# Repressor of yield of DENV protein isoform 1 (SHFL) in Sus scrofa [F1S3I0]

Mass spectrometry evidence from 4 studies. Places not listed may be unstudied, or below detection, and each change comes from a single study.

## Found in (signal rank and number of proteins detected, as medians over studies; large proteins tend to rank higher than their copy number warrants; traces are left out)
liver — #1900 of 5600 (1 study)
pituitary gland — #3500 of 6400 (1 study)
endometrium — #3400 of 5100 (1 study)
pancreas — #4100 of 6900 (1 study)